GOLGA7 Golgin subfamily A member 7, Sus scrofa

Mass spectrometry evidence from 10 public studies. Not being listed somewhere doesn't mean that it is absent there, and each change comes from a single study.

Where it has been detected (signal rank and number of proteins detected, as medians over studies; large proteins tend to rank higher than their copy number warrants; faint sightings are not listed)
caudate nucleus | no. 1600 of 5100 (1 study)
lung | no. 1800 of 6100 (1 study)
stomach fundus | no. 1200 of 2400 (1 study)
anterior pituitary cells | no. 2000 of 6400 (1 study)
pancreatic ductal organoids | no. 2400 of 8300 (1 study)
cecum | no. 1600 of 3500 (1 study)
stomach pylorus | no. 1600 of 3000 (1 study)
endometrium | no. 2800 of 5100 (1 study)
pancreas | no. 3300 of 6500 (2 studies, 2900 to 3600)
pituitary gland | no. 3300 of 6400 (1 study)
cerebral cortex | no. 2900 of 4600 (1 study)

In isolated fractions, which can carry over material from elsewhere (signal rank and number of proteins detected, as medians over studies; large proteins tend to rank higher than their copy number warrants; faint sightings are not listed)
gastric parietal cells, tubulovesicles | no. 270 of 2400 (1 study)
gastric parietal cells, stimulation-associated vesicles | no. 460 of 2400 (1 study)

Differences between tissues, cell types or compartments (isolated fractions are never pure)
gastrointestinal mucus of adult pig | jejunum vs proximal colon | 1.5x lower (n=3)